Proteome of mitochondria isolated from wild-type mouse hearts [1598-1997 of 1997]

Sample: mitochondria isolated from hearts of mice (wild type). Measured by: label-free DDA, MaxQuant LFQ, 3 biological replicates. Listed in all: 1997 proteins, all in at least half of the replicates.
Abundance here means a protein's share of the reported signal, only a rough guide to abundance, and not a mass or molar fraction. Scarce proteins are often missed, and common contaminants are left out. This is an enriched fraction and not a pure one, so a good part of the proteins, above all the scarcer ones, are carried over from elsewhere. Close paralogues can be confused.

| rank | gene | share (ppm) | detected in |
| --- | --- | --- | --- |
| 1598 | Mars1 | 7.9 | 3/3 |
| 1599 | Ndufaf6 | 7.9 | 3/3 |
| 1600 | Cd82 | 7.9 | 2/3 |
| 1601 | Aimp1 | 7.9 | 2/3 |
| 1602 | Slc25a19 | 7.8 | 3/3 |
| 1603 | Eif3m | 7.8 | 2/3 |
| 1604 | Dnajb11 | 7.8 | 2/3 |
| 1605 | Fbln5 | 7.8 | 2/3 |
| 1606 | Iars1 | 7.8 | 3/3 |
| 1607 | Septin8 | 7.7 | 3/3 |
| 1608 | Pde5a | 7.7 | 2/3 |
| 1609 | Marchf5 | 7.7 | 3/3 |
| 1610 | Hdgf | 7.7 | 2/3 |
| 1611 | Pex14 | 7.7 | 3/3 |
| 1612 | Hmga1 | 7.7 | 3/3 |
| 1613 | Akr1a1 | 7.7 | 3/3 |
| 1614 | Csnk2a1 | 7.7 | 2/3 |
| 1615 | Nudt13 | 7.7 | 3/3 |
| 1616 | Mrpl3 | 7.7 | 3/3 |
| 1617 | Smtn | 7.6 | 2/3 |
| 1618 | Scamp2 | 7.6 | 2/3 |
| 1619 | Fhod1 | 7.6 | 2/3 |
| 1620 | Dpm1 | 7.6 | 3/3 |
| 1621 | Sirt5 | 7.6 | 3/3 |
| 1622 | Dhx9 | 7.6 | 2/3 |
| 1623 | Gpc4 | 7.6 | 3/3 |
| 1624 | Ewsr1 | 7.6 | 2/3 |
| 1625 | Nudt12 | 7.5 | 3/3 |
| 1626 | Srsf1 | 7.5 | 2/3 |
| 1627 | Gars1 | 7.5 | 3/3 |
| 1628 | Tns2 | 7.5 | 3/3 |
| 1629 | Plbd1 | 7.5 | 3/3 |
| 1630 | Ddx39b | 7.5 | 2/3 |
| 1631 | Atp6v1b2 | 7.5 | 2/3 |
| 1632 | Esam | 7.4 | 2/3 |
| 1633 | Sntb2 | 7.4 | 2/3 |
| 1634 | Smarca5 | 7.4 | 2/3 |
| 1635 | Adk | 7.4 | 2/3 |
| 1636 | Upf1 | 7.4 | 2/3 |
| 1637 | Gdi1 | 7.4 | 2/3 |
| 1638 | Sub1 | 7.4 | 3/3 |
| 1639 | Clta | 7.3 | 2/3 |
| 1640 | Snx2 | 7.3 | 3/3 |
| 1641 | Fkbp1a | 7.3 | 2/3 |
| 1642 | Pgm5 | 7.2 | 3/3 |
| 1643 | Tpp2 | 7.2 | 2/3 |
| 1644 | Vkorc1l1 | 7.2 | 2/3 |
| 1645 | Mrps35 | 7.2 | 2/3 |
| 1646 | Eif3l | 7.1 | 2/3 |
| 1647 | Dtymk | 7.1 | 3/3 |
| 1648 | Lyrm7 | 7.1 | 2/3 |
| 1649 | Slc9a1 | 7.1 | 2/3 |
| 1650 | Smc3 | 7.1 | 3/3 |
| 1651 | Cfi | 7.1 | 2/3 |
| 1652 | Oxsm | 7.1 | 2/3 |
| 1653 | Nedd4 | 7 | 2/3 |
| 1654 | Tars1 | 7 | 2/3 |
| 1655 | Poldip2 | 7 | 2/3 |
| 1656 | Pakap | 7 | 2/3 |
| 1657 | Psma3 | 7 | 2/3 |
| 1658 | Mrpl24 | 7 | 2/3 |
| 1659 | Srpra | 6.9 | 3/3 |
| 1660 | Sun1 | 6.9 | 3/3 |
| 1661 | Psmd13 | 6.9 | 2/3 |
| 1662 | Mfge8 | 6.9 | 2/3 |
| 1663 | Chmp4b | 6.9 | 2/3 |
| 1664 | Cd38 | 6.8 | 2/3 |
| 1665 | Atl2 | 6.8 | 2/3 |
| 1666 | Ddb1 | 6.8 | 3/3 |
| 1667 | Rras2 | 6.8 | 2/3 |
| 1668 | Cd84 | 6.8 | 2/3 |
| 1669 | Ndrg1 | 6.7 | 2/3 |
| 1670 | Nmt1 | 6.7 | 2/3 |
| 1671 | Arfgap1 | 6.7 | 2/3 |
| 1672 | Selenof | 6.7 | 2/3 |
| 1673 | Fkbp2 | 6.6 | 2/3 |
| 1674 | Rhob | 6.6 | 2/3 |
| 1675 | S100a13 | 6.6 | 2/3 |
| 1676 | Osbp | 6.6 | 3/3 |
| 1677 | Ap3d1 | 6.6 | 3/3 |
| 1678 | Eif2s3x/Eif2s3y | 6.6 | 2/3 |
| 1679 | Ubxn4 | 6.5 | 2/3 |
| 1680 | Slc6a4 | 6.5 | 2/3 |
| 1681 | Eif3k | 6.5 | 2/3 |
| 1682 | Ist1 | 6.4 | 2/3 |
| 1683 | Micu1 | 6.4 | 3/3 |
| 1684 | Snrpc | 6.4 | 2/3 |
| 1685 | Grsf1 | 6.4 | 3/3 |
| 1686 | Lpp | 6.4 | 2/3 |
| 1687 | Cbx3 | 6.4 | 2/3 |
| 1688 | Eif3c | 6.4 | 2/3 |
| 1689 | Mrpl22 | 6.4 | 2/3 |
| 1690 | Rock2 | 6.3 | 2/3 |
| 1691 | Pfkp | 6.3 | 2/3 |
| 1692 | Nop58 | 6.3 | 3/3 |
| 1693 | Tmtc3 | 6.3 | 2/3 |
| 1694 | Nars1 | 6.2 | 2/3 |
| 1695 | Pitpnb | 6.2 | 2/3 |
| 1696 | Klhl41 | 6.2 | 2/3 |
| 1697 | Col6a6 | 6.2 | 3/3 |
| 1698 | Sh3glb1 | 6.2 | 2/3 |
| 1699 | Slc25a35 | 6.1 | 2/3 |
| 1700 | Cand2 | 6.1 | 3/3 |
| 1701 | Chordc1 | 6.1 | 2/3 |
| 1702 | Psmd4 | 6.1 | 2/3 |
| 1703 | Hpcal1 | 6.1 | 2/3 |
| 1704 | Skt | 6 | 2/3 |
| 1705 | Derl1 | 6 | 2/3 |
| 1706 | Ogn | 6 | 2/3 |
| 1707 | Aldh9a1 | 6 | 2/3 |
| 1708 | Lrrn4 | 6 | 2/3 |
| 1709 | Ociad2 | 5.9 | 2/3 |
| 1710 | Naa25 | 5.9 | 2/3 |
| 1711 | H2-Ab1 | 5.9 | 2/3 |
| 1712 | Mapt | 5.9 | 2/3 |
| 1713 | Slpi | 5.9 | 2/3 |
| 1714 | Psmd3 | 5.9 | 2/3 |
| 1715 | Strn3 | 5.9 | 2/3 |
| 1716 | Myo1d | 5.9 | 2/3 |
| 1717 | Ube2l6 | 5.9 | 2/3 |
| 1718 | Surf1 | 5.9 | 2/3 |
| 1719 | Pycr2 | 5.9 | 2/3 |
| 1720 | Psmd6 | 5.8 | 2/3 |
| 1721 | Nol3 | 5.8 | 2/3 |
| 1722 | Hdlbp | 5.8 | 3/3 |
| 1723 | Tmem30a | 5.8 | 2/3 |
| 1724 | Xk | 5.8 | 2/3 |
| 1725 | P01878 | 5.8 | 2/3 |
| 1726 | Eif3i | 5.8 | 2/3 |
| 1727 | Usp5 | 5.8 | 2/3 |
| 1728 | Plaat3 | 5.8 | 2/3 |
| 1729 | Ncln | 5.8 | 2/3 |
| 1730 | Sh3bgrl | 5.8 | 2/3 |
| 1731 | Map2k4 | 5.7 | 2/3 |
| 1732 | Tmem186 | 5.7 | 2/3 |
| 1733 | Tmem87a | 5.7 | 3/3 |
| 1734 | Ahsa1 | 5.7 | 2/3 |
| 1735 | Scfd1 | 5.7 | 3/3 |
| 1736 | Pin1 | 5.6 | 2/3 |
| 1737 | Lancl2 | 5.6 | 2/3 |
| 1738 | Tomm34 | 5.6 | 3/3 |
| 1739 | Prnp | 5.6 | 2/3 |
| 1740 | Emc3 | 5.6 | 2/3 |
| 1741 | Lpcat1 | 5.6 | 2/3 |
| 1742 | Gdpd1 | 5.6 | 2/3 |
| 1743 | Mfsd2b | 5.6 | 2/3 |
| 1744 | Htra2 | 5.6 | 2/3 |
| 1745 | Trim28 | 5.6 | 3/3 |
| 1746 | Ldah | 5.5 | 2/3 |
| 1747 | Ranbp1 | 5.5 | 2/3 |
| 1748 | Ssrp1 | 5.5 | 3/3 |
| 1749 | Mrpl42 | 5.5 | 2/3 |
| 1750 | Marcks | 5.5 | 2/3 |
| 1751 | Kpna3 | 5.5 | 2/3 |
| 1752 | Tap1 | 5.4 | 3/3 |
| 1753 | Tars2 | 5.4 | 2/3 |
| 1754 | Arhgap45 | 5.4 | 2/3 |
| 1755 | Csk | 5.4 | 2/3 |
| 1756 | Trmt10c | 5.4 | 3/3 |
| 1757 | Eif3g | 5.4 | 2/3 |
| 1758 | Dusp3 | 5.3 | 2/3 |
| 1759 | Smpd2 | 5.3 | 2/3 |
| 1760 | Ppp2r5a | 5.3 | 2/3 |
| 1761 | Lrrc10 | 5.2 | 2/3 |
| 1762 | Rcn1 | 5.2 | 2/3 |
| 1763 | Sec31a | 5.2 | 2/3 |
| 1764 | Ttc38 | 5.2 | 3/3 |
| 1765 | Map1lc3a | 5.2 | 2/3 |
| 1766 | Nckap1 | 5.2 | 2/3 |
| 1767 | Trpv2 | 5.2 | 2/3 |
| 1768 | Mrpl23 | 5.2 | 2/3 |
| 1769 | Pip4p2 | 5.1 | 3/3 |
| 1770 | Ahcy | 5.1 | 2/3 |
| 1771 | Farsa | 5.1 | 3/3 |
| 1772 | Hnrnpf | 5.1 | 3/3 |
| 1773 | Plxna4 | 5.1 | 2/3 |
| 1774 | Macf1 | 5.1 | 3/3 |
| 1775 | Psmb2 | 5.1 | 2/3 |
| 1776 | Creld1 | 5.1 | 2/3 |
| 1777 | Ttc19 | 5 | 2/3 |
| 1778 | Lmod1 | 5 | 2/3 |
| 1779 | Dnajb6 | 5 | 2/3 |
| 1780 | Ctsa | 5 | 3/3 |
| 1781 | Prps1/Prps2 | 5 | 2/3 |
| 1782 | Mien1 | 5 | 2/3 |
| 1783 | Ppp2ca/Ppp2cb | 4.9 | 2/3 |
| 1784 | Hax1 | 4.9 | 2/3 |
| 1785 | Tmem177 | 4.9 | 2/3 |
| 1786 | Antxr2 | 4.9 | 2/3 |
| 1787 | Picalm | 4.9 | 2/3 |
| 1788 | Ecpas | 4.9 | 3/3 |
| 1789 | Col14a1 | 4.9 | 2/3 |
| 1790 | Cmc2 | 4.9 | 2/3 |
| 1791 | Anxa3 | 4.8 | 2/3 |
| 1792 | Psmb7 | 4.8 | 2/3 |
| 1793 | Fam234a | 4.8 | 2/3 |
| 1794 | Fv4 | 4.8 | 2/3 |
| 1795 | Mrpl9 | 4.8 | 2/3 |
| 1796 | Gfer | 4.8 | 2/3 |
| 1797 | Atp6v1e1 | 4.7 | 3/3 |
| 1798 | Agpat5 | 4.7 | 2/3 |
| 1799 | Tomm20 | 4.7 | 2/3 |
| 1800 | Gna11 | 4.7 | 2/3 |
| 1801 | Psmb4 | 4.7 | 2/3 |
| 1802 | Preb | 4.7 | 2/3 |
| 1803 | Apom | 4.6 | 3/3 |
| 1804 | Mlip | 4.6 | 2/3 |
| 1805 | Abcc1 | 4.6 | 2/3 |
| 1806 | Bcap29 | 4.6 | 3/3 |
| 1807 | Cryz | 4.5 | 3/3 |
| 1808 | Actr1b | 4.5 | 2/3 |
| 1809 | Micu2 | 4.5 | 2/3 |
| 1810 | Clpb | 4.5 | 2/3 |
| 1811 | Serpina3n | 4.5 | 2/3 |
| 1812 | Ssb | 4.5 | 3/3 |
| 1813 | Eml2 | 4.5 | 2/3 |
| 1814 | Pip4k2a | 4.5 | 3/3 |
| 1815 | RTRAF | 4.5 | 2/3 |
| 1816 | Dlg1 | 4.5 | 2/3 |
| 1817 | Smpx | 4.4 | 2/3 |
| 1818 | Qrsl1 | 4.4 | 2/3 |
| 1819 | Serpinb6 | 4.4 | 2/3 |
| 1820 | Fitm2 | 4.4 | 2/3 |
| 1821 | Cyp20a1 | 4.4 | 2/3 |
| 1822 | Ca4 | 4.4 | 2/3 |
| 1823 | Atpaf2 | 4.4 | 2/3 |
| 1824 | Inppl1 | 4.3 | 3/3 |
| 1825 | Pi4k2b | 4.3 | 2/3 |
| 1826 | Chd4 | 4.3 | 3/3 |
| 1827 | P01843 | 4.2 | 2/3 |
| 1828 | Magt1 | 4.2 | 2/3 |
| 1829 | Ceacam1 | 4.2 | 2/3 |
| 1830 | Snap29 | 4.2 | 2/3 |
| 1831 | Serinc1 | 4.2 | 2/3 |
| 1832 | Abi1 | 4.1 | 2/3 |
| 1833 | Mrps10 | 4.1 | 2/3 |
| 1834 | Pgls | 4.1 | 2/3 |
| 1835 | Tap2 | 4.1 | 3/3 |
| 1836 | Timp3 | 4.1 | 2/3 |
| 1837 | Tgfb1i1 | 4.1 | 2/3 |
| 1838 | Dhrs7b | 4 | 3/3 |
| 1839 | Usp9x | 4 | 3/3 |
| 1840 | Hexb | 4 | 2/3 |
| 1841 | Lnpk | 4 | 2/3 |
| 1842 | Dsc2 | 4 | 2/3 |
| 1843 | Prkar2a | 4 | 2/3 |
| 1844 | Fmo5 | 4 | 2/3 |
| 1845 | U2af1/U2af1l4 | 3.9 | 2/3 |
| 1846 | Hdac2 | 3.9 | 2/3 |
| 1847 | Syk | 3.9 | 2/3 |
| 1848 | Tefm | 3.9 | 2/3 |
| 1849 | Cbr1 | 3.9 | 2/3 |
| 1850 | Itgb5 | 3.9 | 2/3 |
| 1851 | Memo1 | 3.8 | 3/3 |
| 1852 | Bcl2l1 | 3.8 | 2/3 |
| 1853 | Ppm1k | 3.8 | 2/3 |
| 1854 | Ifitm2 | 3.8 | 2/3 |
| 1855 | Snx5 | 3.8 | 2/3 |
| 1856 | Tsg101 | 3.7 | 2/3 |
| 1857 | Csnk2b | 3.7 | 2/3 |
| 1858 | Ppp1r7 | 3.7 | 2/3 |
| 1859 | Kctd12 | 3.7 | 2/3 |
| 1860 | Prkar2b | 3.7 | 2/3 |
| 1861 | Cnbp | 3.7 | 3/3 |
| 1862 | Blmh | 3.7 | 2/3 |
| 1863 | Cox19 | 3.7 | 2/3 |
| 1864 | Mul1 | 3.6 | 2/3 |
| 1865 | Gyg1 | 3.6 | 2/3 |
| 1866 | Denr | 3.6 | 2/3 |
| 1867 | Kcnj5 | 3.6 | 2/3 |
| 1868 | Usp14 | 3.6 | 2/3 |
| 1869 | Nqo1 | 3.6 | 2/3 |
| 1870 | Vcam1 | 3.6 | 2/3 |
| 1871 | Cybc1 | 3.6 | 2/3 |
| 1872 | Mrc1 | 3.6 | 2/3 |
| 1873 | Vbp1 | 3.5 | 2/3 |
| 1874 | Yes1/Fyn/Src | 3.5 | 2/3 |
| 1875 | Slk | 3.5 | 2/3 |
| 1876 | Tollip | 3.5 | 2/3 |
| 1877 | Ppp6r3 | 3.5 | 2/3 |
| 1878 | Pgp | 3.5 | 2/3 |
| 1879 | Ubash3b | 3.4 | 2/3 |
| 1880 | Ddah2 | 3.4 | 2/3 |
| 1881 | Triap1 | 3.4 | 3/3 |
| 1882 | Tor4a | 3.4 | 2/3 |
| 1883 | Gclm | 3.4 | 2/3 |
| 1884 | Ago2 | 3.4 | 2/3 |
| 1885 | Agps | 3.4 | 2/3 |
| 1886 | Mrps9 | 3.4 | 2/3 |
| 1887 | Ptgfrn | 3.4 | 2/3 |
| 1888 | Thbd | 3.4 | 2/3 |
| 1889 | Scamp3 | 3.4 | 2/3 |
| 1890 | Vars1 | 3.4 | 2/3 |
| 1891 | Abcf2 | 3.4 | 2/3 |
| 1892 | Rhbdf2 | 3.3 | 2/3 |
| 1893 | Vars2 | 3.3 | 2/3 |
| 1894 | Plcb3 | 3.3 | 2/3 |
| 1895 | Ace | 3.3 | 2/3 |
| 1896 | Nenf | 3.3 | 2/3 |
| 1897 | Erap1 | 3.3 | 2/3 |
| 1898 | Gmpr | 3.3 | 2/3 |
| 1899 | Nt5e | 3.3 | 2/3 |
| 1900 | Gnai3 | 3.2 | 2/3 |
| 1901 | Otub1 | 3.2 | 2/3 |
| 1902 | Mrpl14 | 3.2 | 2/3 |
| 1903 | Mrpl30 | 3.2 | 2/3 |
| 1904 | Ctsl | 3.2 | 2/3 |
| 1905 | Apeh | 3.2 | 2/3 |
| 1906 | Coa5 | 3.1 | 2/3 |
| 1907 | Wars1 | 3.1 | 2/3 |
| 1908 | Aimp2 | 3.1 | 3/3 |
| 1909 | Arhgdib | 3.1 | 2/3 |
| 1910 | Eps15 | 3.1 | 2/3 |
| 1911 | Fxr1 | 3.1 | 2/3 |
| 1912 | Atp2c1 | 3 | 2/3 |
| 1913 | Niban1 | 3 | 3/3 |
| 1914 | Ptpa | 3 | 2/3 |
| 1915 | Gfm2 | 3 | 3/3 |
| 1916 | Tbl2 | 2.9 | 2/3 |
| 1917 | Steap4 | 2.9 | 2/3 |
| 1918 | Xirp2 | 2.9 | 2/3 |
| 1919 | Ikbip | 2.9 | 2/3 |
| 1920 | Pals2 | 2.9 | 2/3 |
| 1921 | Inpp5d | 2.9 | 2/3 |
| 1922 | Blvra | 2.9 | 2/3 |
| 1923 | Nme3 | 2.8 | 2/3 |
| 1924 | Crkl | 2.8 | 2/3 |
| 1925 | Uaca | 2.8 | 2/3 |
| 1926 | Lcp1 | 2.8 | 2/3 |
| 1927 | Acot8 | 2.8 | 2/3 |
| 1928 | Pbxip1 | 2.8 | 2/3 |
| 1929 | Tmed1 | 2.8 | 2/3 |
| 1930 | Qars1 | 2.8 | 2/3 |
| 1931 | Psmd5 | 2.7 | 2/3 |
| 1932 | Stk39 | 2.7 | 2/3 |
| 1933 | Pon1 | 2.7 | 2/3 |
| 1934 | Trmu | 2.7 | 2/3 |
| 1935 | Sts | 2.7 | 3/3 |
| 1936 | Tom1 | 2.7 | 2/3 |
| 1937 | Abcb1a/Abcb1b | 2.6 | 2/3 |
| 1938 | Eml1 | 2.6 | 2/3 |
| 1939 | Mcfd2 | 2.6 | 2/3 |
| 1940 | Prkg1 | 2.6 | 2/3 |
| 1941 | Triobp | 2.6 | 2/3 |
| 1942 | Slc16a3 | 2.6 | 2/3 |
| 1943 | Ltbp4 | 2.5 | 2/3 |
| 1944 | Afm | 2.5 | 3/3 |
| 1945 | Pfkl | 2.5 | 2/3 |
| 1946 | Nck2 | 2.5 | 2/3 |
| 1947 | Mrps17 | 2.4 | 2/3 |
| 1948 | Pmm2 | 2.4 | 2/3 |
| 1949 | Lmcd1 | 2.4 | 2/3 |
| 1950 | Tmem120a | 2.4 | 2/3 |
| 1951 | Pacs1 | 2.4 | 2/3 |
| 1952 | Itih1 | 2.4 | 2/3 |
| 1953 | Pi4k2a | 2.4 | 2/3 |
| 1954 | Itsn1 | 2.4 | 2/3 |
| 1955 | Unc13d | 2.4 | 2/3 |
| 1956 | Kcmf1 | 2.4 | 2/3 |
| 1957 | Golga5 | 2.3 | 2/3 |
| 1958 | Ap3b1 | 2.3 | 2/3 |
| 1959 | Smarcc2/Smarcc1 | 2.3 | 2/3 |
| 1960 | Specc1 | 2.2 | 2/3 |
| 1961 | Xpnpep2 | 2.2 | 2/3 |
| 1962 | Tspan9 | 2.2 | 2/3 |
| 1963 | Alg2 | 2.2 | 2/3 |
| 1964 | Sec24a | 2.2 | 2/3 |
| 1965 | Ctsz | 2.2 | 2/3 |
| 1966 | Ppox | 2.1 | 2/3 |
| 1967 | Itih2 | 2.1 | 2/3 |
| 1968 | Rab3gap1 | 2.1 | 2/3 |
| 1969 | Git1 | 2 | 2/3 |
| 1970 | Fbln1 | 2 | 2/3 |
| 1971 | Cd300lg | 2 | 2/3 |
| 1972 | Ppp1r12c | 2 | 2/3 |
| 1973 | Ptpn12 | 1.9 | 2/3 |
| 1974 | Dars2 | 1.9 | 2/3 |
| 1975 | Copb2 | 1.9 | 2/3 |
| 1976 | Agpat4 | 1.8 | 2/3 |
| 1977 | Ednra | 1.8 | 2/3 |
| 1978 | Msi2 | 1.7 | 2/3 |
| 1979 | Flad1 | 1.7 | 2/3 |
| 1980 | Npr3 | 1.7 | 2/3 |
| 1981 | Arfgap3 | 1.6 | 2/3 |
| 1982 | Dnajc7 | 1.6 | 2/3 |
| 1983 | Hgs | 1.5 | 2/3 |
| 1984 | Insr | 1.5 | 2/3 |
| 1985 | Uchl3/Uchl4 | 1.5 | 2/3 |
| 1986 | Cacna2d2 | 1.5 | 2/3 |
| 1987 | Mia2 | 1.4 | 2/3 |
| 1988 | Aldh1l1 | 1.3 | 2/3 |
| 1989 | Emcn | 1.3 | 2/3 |
| 1990 | Cyp27a1 | 1.3 | 2/3 |
| 1991 | Fut8 | 1.3 | 2/3 |
| 1992 | Hycc1 | 1.3 | 2/3 |
| 1993 | Tpr | 1.3 | 2/3 |
| 1994 | Golim4 | 1.2 | 2/3 |
| 1995 | Wdr26 | 1.1 | 2/3 |
| 1996 | Adgrf5 | 1.1 | 2/3 |
| 1997 | Acaca | 0.64 | 2/3 |